# Acp6 (Lysophosphatidic acid phosphatase type 6) in Mus musculus (entries 1 to 172 of 345)

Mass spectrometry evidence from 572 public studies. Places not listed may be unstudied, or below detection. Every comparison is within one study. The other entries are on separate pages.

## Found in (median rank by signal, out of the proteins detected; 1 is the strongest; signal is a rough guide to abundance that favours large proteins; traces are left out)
- bEnd.3 cells  no. 380 of 5300 (2 studies, 150 to 600)
- large intestine  no. 640 of 7300 (1 study)
- orthotopic ovarian tumor  no. 240 of 930 (1 study)
- lung adenocarcinoma cells  no. 620 of 5500 (1 study)
- small intestine  no. 780 of 6000 (2 studies, 460 to 1100)
- KPK cells  no. 640 of 3700 (1 study)
- mini-oocytes  no. 860 of 6000 (1 study)
- cardiomyocytes  no. 700 of 3900 (2 studies, 550 to 860)
- gonadal adipose tissue  no. 930 of 6400 (1 study)
- KP-1 cells  no. 700 of 3600 (1 study)
- kidney tubules  no. 930 of 6100 (2 studies, 840 to 1000)
- full-grown oocytes  no. 770 of 4200 (1 study)
- left atrium  no. 880 of 5300 (2 studies, 720 to 1000)
- mesangial cells  no. 740 of 3500 (1 study)
- pluripotent stem cells  no. 1100 of 7000 (1 study)
- kidney  no. 920 of 5100 (27 studies, middle half 690 to 1200)
- intestinal epithelial cells  no. 1100 of 7300 (1 study)
- right atrium  no. 960 of 5500 (2 studies, 710 to 1200)
- adipose tissue  no. 1100 of 6500 (1 study)
- right ventricle  no. 940 of 4800 (4 studies, 780 to 1200)
- left ventricle  no. 960 of 4700 (6 studies, 780 to 1400)
- bone marrow pro/pre-B cells  no. 910 of 4200 (1 study)
- skeletal muscle fibers  no. 600 of 1800 (1 study)
- small intestine epithelium  no. 920 of 4200 (2 studies, 520 to 1300)
- heart left ventricle  no. 810 of 3200 (6 studies, 640 to 1700)
- hepatoma cells  no. 1300 of 8600 (1 study)
- heart infarct border zone  no. 780 of 2900 (1 study)
- pre-B cells  no. 810 of 3000 (2 studies, 680 to 940)
- subcutaneous adipose tissue  no. 1200 of 6200 (2 studies, 1100 to 1200)
- CGR8 cells  no. 1200 of 6000 (1 study)
- colon epithelial cells  no. 1200 of 5800 (4 studies, 910 to 1900)
- gonadal white adipocytes  no. 1500 of 7600 (1 study)
- Hepa 1-6 cells  no. 1300 of 6100 (2 studies, 820 to 1800)
- cecum  no. 1100 of 4200 (1 study)
- sperm  no. 1100 of 4200 (3 studies, 970 to 2400)
- hepatocytes  no. 1100 of 3900 (5 studies, 760 to 2100)
- heart  no. 1000 of 3700 (32 studies, middle half 910 to 1300)
- J774A.1 cells  no. 1300 of 5900 (1 study)
- IMG microglial cells  no. 1500 of 7700 (2 studies, 1200 to 1800)
- embryonic stem cells  no. 1200 of 5000 (25 studies, middle half 870 to 1500)
- pancreas  no. 1500 of 7000 (3 studies, 1500 to 2000)
- brown adipose tissue  no. 1200 of 4500 (10 studies, middle half 1100 to 1400)
- proximal colon  no. 1400 of 5900 (1 study)
- soleus muscle  no. 1300 of 4800 (5 studies, 960 to 1600)
- mIMCD-3 cells  no. 1400 of 5100 (2 studies, 1100 to 1600)
- naive CD4+ T cells  no. 1200 of 3800 (1 study)
- intestinal crypts  no. 1200 of 4100 (1 study)
- alveolar type 2 cells  no. 1200 of 3700 (1 study)
- distal colon  no. 1500 of 6000 (1 study)
- type II pneumocytes  no. 800 of 1600 (1 study)
- subcutaneous white adipose tissue  no. 1600 of 6100 (3 studies, 860 to 1800)
- rectus femoris muscle  no. 1000 of 2700 (1 study)
- ileum  no. 1600 of 6100 (1 study)
- liver  no. 1400 of 4800 (87 studies, middle half 1200 to 1600)
- Paneth cells  no. 1400 of 4600 (1 study)
- gastruloids  no. 1500 of 5000 (1 study)
- spermatogonia  no. 1600 of 5900 (2 studies, 1300 to 1900)
- reprogrammed hepatocytes  no. 1300 of 3800 (1 study)
- jejunum  no. 1500 of 5400 (3 studies, 1000 to 2600)
- visceral adipose tissue  no. 1700 of 6300 (2 studies, 1600 to 1700)
- quadriceps muscle  no. 1300 of 4000 (3 studies)
- immortalized macrophages  no. 1500 of 4900 (1 study)
- marginal zone B cells  no. 1500 of 4900 (1 study)
- splenic marginal zone B cells  no. 1500 of 4900 (1 study)
- Paneth cells (Mus musculus with Salmonella enterica)  no. 1400 of 4600 (1 study)
- colon enterocytes  no. 840 of 1500 (1 study)
- C2C12 myotubes  no. 1600 of 5300 (2 studies, 1100 to 2100)
- peritoneal macrophages  no. 1800 of 6800 (1 study)
- abscess interface (Mus musculus with Staphylococcus aureus)  no. 1000 of 2200 (1 study)
- colon absorptive progenitor cells  no. 910 of 1600 (1 study)
- primary hepatocytes  no. 1600 of 4900 (2 studies, 1500 to 1700)
- paw skin  no. 1900 of 6900 (2 studies, 1700 to 2100)
- intestine  no. 2000 of 7600 (3 studies, 1300 to 3600)
- small cell lung cancer cells  no. 1700 of 5700 (1 study)
- kidney cortex  no. 950 of 1700 (2 studies, 870 to 1000)
- skeletal muscle  no. 1400 of 3600 (13 studies, middle half 1100 to 1700)
- kidney (Mus musculus with Mouse kidney parvovirus)  no. 1000 of 2100 (1 study)
- colon crypt stem cells  no. 920 of 1600 (1 study)
- bone marrow  no. 2000 of 7600 (2 studies, 1200 to 2800)
- urine  no. 1000 of 2000 (1 study)
- RAW264.7 cells  no. 1700 of 5100 (4 studies, 1500 to 1900)
- cerebrospinal fluid  no. 1000 of 1900 (1 study)
- nucleus accumbens  no. 1700 of 5400 (1 study)
- dorsal root ganglion  no. 2100 of 7900 (3 studies, 1500 to 3500)
- spermatocytes  no. 2000 of 7000 (1 study)
- morula  no. 1600 of 4300 (2 studies)
- astrocytes  no. 2000 of 6800 (2 studies, 1100 to 2900)
- thoracic aorta  no. 2200 of 7900 (1 study)
- splenic red pulp macrophages  no. 2000 of 6400 (1 study)
- LM3 cells  no. 1900 of 5800 (1 study)
- glomerulus  no. 1600 of 4200 (5 studies, 870 to 2400)
- MIN6 cells  no. 2200 of 8300 (1 study)
- Y1 cells  no. 1500 of 3400 (1 study)
- granulosa cells  no. 1400 of 3200 (1 study)
- microglia  no. 1900 of 6000 (9 studies, middle half 1800 to 2400)
- diaphragm  no. 2000 of 6100 (1 study)
- intestinal organoids  no. 1800 of 5300 (2 studies, 1700 to 2000)
- gastrocnemius muscle  no. 1600 of 3800 (4 studies, 1300 to 1900)
- cortical thymic epithelial cells  no. 1400 of 2900 (1 study)
- spleen B cells  no. 2000 of 5900 (2 studies, 1600 to 2300)
- peritoneal exudate cells  no. 1800 of 4700 (1 study)
- GT1-7 cells  no. 1700 of 4200 (1 study)
- muscle-tendon junction  no. 1500 of 3400 (1 study)
- epididymal white adipose tissue  no. 1900 of 5500 (4 studies, 1700 to 2100)
- colon epithelium (Mus musculus with Citrobacter rodentium)  no. 2100 of 6300 (1 study)
- ovary  no. 2200 of 6900 (2 studies, 2000 to 2300)
- MH22a cells  no. 2100 of 6300 (1 study)
- aorta  no. 1700 of 4400 (3 studies, 360 to 1900)
- cortex  no. 2000 of 5400 (2 studies, 1200 to 2700)
- BMA3.1A7 cells  no. 2000 of 5500 (1 study)
- kidney medullary cells  no. 1800 of 4200 (1 study)
- blood progenitor cells  no. 2500 of 8300 (1 study)
- lung fibroblasts  no. 2300 of 7100 (1 study)
- midbrain  no. 1900 of 5100 (1 study)
- peritoneal mast cells  no. 1900 of 4700 (1 study)
- bone marrow-derived dendritic cells  no. 1400 of 2600 (1 study)
- tendon  no. 1600 of 3600 (1 study)
- forebrain  no. 2400 of 7600 (1 study)
- skin  no. 2100 of 5400 (2 studies, 1600 to 2500)
- lung  no. 2200 of 6300 (15 studies, middle half 1800 to 2900)
- muscle  no. 1700 of 3500 (2 studies, 1600 to 1700)
- leukemia stem cells  no. 2200 of 6100 (2 studies, 2000 to 2400)
- neuroblastoma tumor  no. 2600 of 8200 (2 studies, 2100 to 3000)
- glomeruli  no. 2800 of 9700 (1 study)
- hypothalamus  no. 2300 of 6200 (6 studies, 2000 to 3200)
- B16-F10 cells  no. 2500 of 7400 (1 study)
- colon  no. 1800 of 3700 (10 studies, middle half 1400 to 1900)
- pancreatic islets  no. 2200 of 5900 (5 studies, 1400 to 3400)
- testis  no. 2200 of 5500 (8 studies, middle half 1700 to 2600)
- spleen  no. 2400 of 6600 (11 studies, middle half 2100 to 3300)
- immortalized bone marrow-derived macrophages  no. 2000 of 4400 (5 studies, 1200 to 3100)
- podocytes  no. 2200 of 5500 (2 studies, 1500 to 2900)
- glomerular endothelial cells  no. 1900 of 4000 (1 study)
- Th17 cells  no. 2300 of 6000 (1 study)
- pancreatic epithelial cells  no. 2200 of 5400 (1 study)
- circle of Willis  no. 1900 of 4000 (1 study)
- stomach  no. 2700 of 7700 (3 studies, 1400 to 3000)
- cultured microglia  no. 2600 of 7000 (1 study)
- spinal cord macrophages  no. 2900 of 8400 (1 study)
- tenocytes  no. 2500 of 6200 (1 study)
- cancer-associated fibroblasts  no. 2400 of 5500 (1 study)
- iKras PDAC cells  no. 2300 of 5100 (1 study)
- liver sinusoidal endothelial cells  no. 2600 of 6500 (1 study)
- fibroblasts  no. 2600 of 6400 (2 studies, 2200 to 3000)
- dentate gyrus  no. 2200 of 4700 (1 study)
- Hoxb8-derived macrophages  no. 2300 of 5100 (2 studies, 1100 to 3600)
- bone marrow-derived dendritic cells (Mus musculus with Murine coronavirus)  no. 1700 of 2600 (1 study)
- preosteoclasts  no. 2500 of 5600 (1 study)
- forearm bone  no. 2700 of 6400 (1 study)
- late 2-cell embryo  no. 2400 of 5200 (2 studies, 1600 to 3200)
- embryonic fibroblasts  no. 2800 of 6500 (15 studies, middle half 2000 to 3800)
- T cells  no. 2700 of 6100 (3 studies, 2400 to 3600)
- femur  no. 2700 of 6200 (1 study)
- oocytes  no. 2100 of 3700 (3 studies, 2000 to 2600)
- calvaria  no. 2300 of 4600 (1 study)
- blood basophils  no. 2100 of 3700 (1 study)
- hippocampus  no. 2600 of 5400 (20 studies, middle half 2100 to 3100)
- pelvis  no. 2700 of 6100 (1 study)
- tibialis anterior muscle  no. 1900 of 3000 (1 study)
- N9 microglia  no. 2800 of 6300 (1 study)
- bone marrow-derived macrophages  no. 2800 of 6200 (8 studies, middle half 2500 to 3100)
- kidney glomerulus  no. 3300 of 8800 (1 study)
- macrophages  no. 2600 of 5500 (2 studies, 2300 to 3000)
- LLC cells  no. 2600 of 5500 (1 study)
- late 1-cell embryo  no. 2600 of 5200 (2 studies, 1600 to 3600)
- MII oocytes  no. 2600 of 5200 (2 studies, 1600 to 3600)
- naive CD8+ T cells  no. 2500 of 4700 (2 studies, 2400 to 2600)
- brain endothelial cells  no. 2700 of 5500 (3 studies, 1700 to 3600)
- B16 cells  no. 2800 of 5600 (1 study)
- ML-1 cells  no. 3100 of 7000 (1 study)
- prefrontal cortex  no. 2800 of 5600 (4 studies, 2700 to 3300)
- lung tumor  no. 2800 of 5500 (1 study)